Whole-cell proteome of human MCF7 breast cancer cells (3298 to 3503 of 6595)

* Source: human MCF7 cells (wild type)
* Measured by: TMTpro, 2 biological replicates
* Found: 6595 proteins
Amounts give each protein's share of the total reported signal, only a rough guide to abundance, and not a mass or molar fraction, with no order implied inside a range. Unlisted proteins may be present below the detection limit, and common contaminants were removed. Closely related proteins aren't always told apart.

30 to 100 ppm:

| Gene name | Accession |
| --- | --- |
| AAR2 | Q9Y312 |
| ACP6 | Q9NPH0 |
| ADNP2 | Q6IQ32 |
| APOBEC3B | Q9UH17 |
| ARHGEF11 | O15085 |
| ATE1 | O95260 |
| ATG4B | Q9Y4P1 |
| ATP5MF | P56134 |
| BABAM2 | Q9NXR7 |
| BAG4 | O95429 |
| BAIAP2L1 | Q9UHR4 |
| BICD2 | Q8TD16 |
| BRAP | Q7Z569 |
| BRD2 | P25440 |
| C11orf68 | Q9H3H3 |
| CA2 | P00918 |
| CASP7 | P55210 |
| CDK7 | P50613 |
| CHMP1A | Q9HD42 |
| CHMP7 | Q8WUX9 |
| CHTF18 | Q8WVB6 |
| COMMD5 | Q9GZQ3 |
| COQ6 | Q9Y2Z9 |
| COQ8B | Q96D53 |
| COX19 | Q49B96 |
| COX6B1 | P14854 |
| COX7C | P15954 |
| CPSF4 | O95639 |
| CRTC1 | Q6UUV9 |
| CRYBG3 | Q68DQ2 |
| CSTF1 | Q05048 |
| CTNNAL1 | Q9UBT7 |
| DAD1 | P61803 |
| DHODH | Q02127 |
| DHRS1 | Q96LJ7 |
| DIAPH2 | O60879 |
| DIPK2A | Q8NDZ4 |
| DLG1 | Q12959 |
| DMXL2 | Q8TDJ6 |
| DNAJA4 | Q8WW22 |
| DNAJC17 | Q9NVM6 |
| DNAJC21 | Q5F1R6 |
| DNPH1 | O43598 |
| DYNLRB1 | Q9NP97 |
| EED | O75530 |
| EHBP1 | Q8NDI1 |
| ELP6 | Q0PNE2 |
| EPS8L1 | Q8TE68 |
| FAM162A | Q96A26 |
| FAM20B | O75063 |
| FCHO2 | Q0JRZ9 |
| FLYWCH2 | Q96CP2 |
| FNBP1L | Q5T0N5 |
| FXR2 | P51116 |
| GCAT | O75600 |
| GGA2 | Q9UJY4 |
| GID8 | Q9NWU2 |
| GINS2 | Q9Y248 |
| GLE1 | Q53GS7 |
| GLRX5 | Q86SX6 |
| GNG12 | Q9UBI6 |
| GSTCD | Q8NEC7 |
| GTF2F1 | P35269 |
| GTPBP1 | O00178 |
| HACD2 | Q6Y1H2 |
| HAGH | Q16775 |
| HDAC2 | Q92769 |
| HMG20A | Q9NP66 |
| HOMER1 | Q86YM7 |
| HYPK | Q9NX55 |
| IFI35 | P80217 |
| INPP5F | Q9Y2H2 |
| INTS12 | Q96CB8 |
| INTS6 | Q9UL03 |
| ISCA2 | Q86U28 |
| ISG20L2 | Q9H9L3 |
| ITGA2 | P17301 |
| ITPR2 | Q14571 |
| JPT1 | Q9UK76 |
| KATNB1 | Q9BVA0 |
| KCTD3 | Q9Y597 |
| KIDINS220 | Q9ULH0 |
| KMT2C | Q8NEZ4 |
| KRAS | P01116 |
| LCLAT1 | Q6UWP7 |
| LGALSL | Q3ZCW2 |
| LSM14A | Q8ND56 |
| LSM8 | O95777 |
| MAGI1 | Q96QZ7 |
| MARCKSL1 | P49006 |
| MARK2 | Q7KZI7 |
| MDP1 | Q86V88 |
| MED10 | Q9BTT4 |
| METAP1 | P53582 |
| MRPL10 | Q7Z7H8 |
| MRPL30 | Q8TCC3 |
| MRPL9 | Q9BYD2 |
| MRPS26 | Q9BYN8 |
| MTARC2 | Q969Z3 |
| MTG1 | Q9BT17 |
| NAB2 | Q15742 |
| NAXD | Q8IW45 |
| NDUFA7 | O95182 |
| NDUFAF2 | Q8N183 |
| NDUFB11 | Q9NX14 |
| NDUFB5 | O43674 |
| NFATC2IP | Q8NCF5 |
| NFIC | P08651 |
| NIPSNAP1 | Q9BPW8 |
| NOL10 | Q9BSC4 |
| NR2C2AP | Q86WQ0 |
| NUP35 | Q8NFH5 |
| NUP42 | O15504 |
| OGFOD1 | Q8N543 |
| PACS1 | Q6VY07 |
| PCNT | O95613 |
| PDF | Q9HBH1 |
| PEX19 | P40855 |
| PGRMC2 | O15173 |
| PICK1 | Q9NRD5 |
| PIEZO1 | Q92508 |
| PLEKHA6 | Q9Y2H5 |
| POLD2 | P49005 |
| POLG | P54098 |
| POLG2 | Q9UHN1 |
| POLR3A | O14802 |
| POLR3E | Q9NVU0 |
| PPP1R8 | Q12972 |
| PPP4C | P60510 |
| PRKAB1 | Q9Y478 |
| PTPMT1 | Q8WUK0 |
| PUS7L | Q9H0K6 |
| PWP1 | Q13610 |
| QPRT | Q15274 |
| RAB11FIP1 | Q6WKZ4 |
| RANBP9 | Q96S59 |
| RDH14 | Q9HBH5 |
| RECQL4 | O94761 |
| RELA | Q04206 |
| REXO2 | Q9Y3B8 |
| RGS10 | O43665 |
| RPF2 | Q9H7B2 |
| RPS6KA5 | O75582 |
| RPTOR | Q8N122 |
| SCRN3 | Q0VDG4 |
| SEC62 | Q99442 |
| SEMA3C | Q99985 |
| SEPTIN11 | Q9NVA2 |
| SLC25A15 | Q9Y619 |
| SLC25A17 | O43808 |
| SLC26A2 | P50443 |
| SLC30A1 | Q9Y6M5 |
| SLC30A5 | Q8TAD4 |
| SLC44A2 | Q8IWA5 |
| SLC4A10 | Q6U841 |
| SLC4A2 | P04920 |
| SLC7A2 | P52569 |
| SLFN5 | Q08AF3 |
| SMARCAL1 | Q9NZC9 |
| SMC6 | Q96SB8 |
| SMG7 | Q92540 |
| SNRNP27 | Q8WVK2 |
| SPAST | Q9UBP0 |
| SPINT2 | O43291 |
| STK38 | Q15208 |
| SUMF2 | Q8NBJ7 |
| SYNGR2 | O43760 |
| SYNJ2 | O15056 |
| SYS1 | Q8N2H4 |
| TAF2 | Q6P1X5 |
| TASOR | Q9UK61 |
| TBC1D4 | O60343 |
| TBC1D9 | Q6ZT07 |
| TDRKH | Q9Y2W6 |
| THEM6 | Q8WUY1 |
| TIMM10 | P62072 |
| TIMM13 | Q9Y5L4 |
| TM9SF4 | Q92544 |
| TMEM65 | Q6PI78 |
| TOR1A | O14656 |
| TPBG | Q13641 |
| TRIOBP | Q9H2D6 |
| TRNAU1AP | Q9NX07 |
| TTI1 | O43156 |
| TTK | P33981 |
| TUBG1 | P23258 |
| TWF2 | Q6IBS0 |
| UBE2S | Q16763 |
| UBE2V2 | Q15819 |
| UBP1 | Q9NZI7 |
| UBQLN1 | Q9UMX0 |
| UCK2 | Q9BZX2 |
| UFC1 | Q9Y3C8 |
| USP13 | Q92995 |
| UTP25 | Q68CQ4 |
| VAMP7 | P51809 |
| VPS11 | Q9H270 |
| VPS4A | Q9UN37 |
| VPS4B | O75351 |
| VPS52 | Q8N1B4 |
| WDFY3 | Q8IZQ1 |
| YAP1 | P46937 |
| YARS2 | Q9Y2Z4 |
| YTHDF3 | Q7Z739 |
| ZBTB7A | O95365 |
| ZFPL1 | O95159 |